Title: CPA1 Carboxypeptidase A1 in Homo sapiens

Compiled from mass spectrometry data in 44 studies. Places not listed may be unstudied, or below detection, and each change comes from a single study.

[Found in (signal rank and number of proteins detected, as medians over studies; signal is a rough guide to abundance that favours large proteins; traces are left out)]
  pancreas [no. 2 of 2600 (7 studies, 1 to 73)]
  exocrine pancreas parenchyma [no. 6 of 2500 (1 study)]
  municipal wastewater influent (microbial community with Homo sapiens) [no. 13 of 9000 (1 study)]
  exocrine pancreas [no. 12 of 5800 (2 studies, 11 to 12)]
  stool [no. 4 of 370 (1 study)]
  pancreatic islets [no. 19 of 4700 (3 studies, 9 to 120)]
  feces (microbial community with Homo sapiens) [no. 9 of 260 (5 studies, 8 to 170)]
  stool microbiome (microbial community with Homo sapiens) [no. 25 of 720 (1 study)]
  feces [no. 25 of 610 (1 study)]
  pancreatic tumor [no. 180 of 7600 (3 studies, 72 to 1100)]
  pancreatic stroma [no. 100 of 2000 (1 study)]
  gut microbiome (microbial community with Homo sapiens) [no. 150 of 790 (1 study)]
  amniotic fluid cells [no. 410 of 1800 (3 studies, 160 to 780)]
  visceral adipose tissue [no. 720 of 2500 (1 study)]
  surgical drain fluid [no. 660 of 1700 (1 study)]
  appendix [no. 750 of 2000 (1 study)]
  bronchial epithelial cells (Homo sapiens with Severe acute respiratory syndrome-related coronavirus) [no. 1400 of 5400 (1 study)]
  bronchial epithelial cells [no. 1700 of 5500 (1 study)]
  esophagus [no. 2700 of 6000 (1 study)]
  hepatocytes [no. 2600 of 5100 (1 study)]
  bile duct [no. 2900 of 4600 (1 study)]
  hepatic stellate cells [no. 4100 of 6400 (1 study)]
  choroid plexus organoids [no. 4200 of 6300 (1 study)]
  pancreatic neuroendocrine neoplasm [no. 4500 of 7000 (1 study)]

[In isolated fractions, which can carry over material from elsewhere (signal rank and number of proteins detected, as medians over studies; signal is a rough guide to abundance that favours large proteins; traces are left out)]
  wastewater, soluble fraction (Homo sapiens with Sus scrofa with Gallus gallus with Bos taurus with Rattus norvegicus with Mus musculus) [no. 12 of 620 (1 study)]
  feces, insoluble pellet (microbial community with Homo sapiens) [no. 12 of 67 (1 study)]
  amniotic fluid, extracellular vesicles [no. 150 of 3400 (3 studies, 94 to 560)]

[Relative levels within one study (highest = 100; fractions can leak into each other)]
  fractions of MDA-MB-231 cells: small extracellular vesicles 100, motile vesicles 49, large extracellular vesicles 35, blebbisomes 14

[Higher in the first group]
  postoperative abdominal drain fluid from patients after pancreatic surgery | postoperative leakage vs no leakage, day 1 after surgery | 28× (n=14)
  postoperative abdominal drain fluid from patients after pancreatic surgery | postoperative leakage vs no leakage, day 3 after surgery | 8.1× (n=14)
  urine of adult people | CKD stage 5 vs healthy controls | quantified only in CKD stage 5 (n=6)
  urine of adult people | CKD stage 5 vs CKD stage 1 | 6.7× (n=9)
  urine of people in living kidney transplantation | recipients 4 weeks after transplantation vs donors before transplantation | 4.2× (n=23)
  urine of people in living kidney transplantation | recipients 1 year after transplantation vs donors before transplantation | 17× (n=4)
  0.2 µm-filtered soluble fraction of 24-h composite wastewater from the inlets of 10 wastewater treatment plants in Catalonia | April vs December sampling | 2.3× (n=10)

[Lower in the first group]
  albumin-depleted amniotic fluid from pregnant women | about 31-33 weeks vs about 20 weeks of gestation | 1.9× (n=7)
  extracellular vesicles isolated from human amniotic fluid | term vs second trimester gestation | 25× (n=6)
  microdissected parenchymal regions of pancreas from pancreatic ductal adenocarcinoma patients | neoplastic parenchyma vs histologically healthy acinar parenchyma | 65× (n=9)
  stool from people with a positive fecal immunochemical test | colorectal cancer vs no lesion | 2.7× (n=46)
  formalin-fixed paraffin-embedded pancreas tissue from people | acinar cell carcinoma vs normal | 4.4× (n=9)
  formalin-fixed paraffin-embedded pancreas tissue from people | pancreatoblastoma vs normal | 44× (n=9)
  formalin-fixed paraffin-embedded pancreas tissue from people | pancreatic ductal adenocarcinoma vs normal | 490× (n=9)

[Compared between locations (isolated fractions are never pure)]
  extracellular vesicles from human MDA-MB-231 breast cancer cells | MoVes vs small EVs | 2× lower (n=3)
  Homo sapiens | ductal organoids vs exocrine tissue | 910× lower (n=2)
  Homo sapiens | islets vs exocrine tissue, non-pregnant | 6.7× lower (n=6)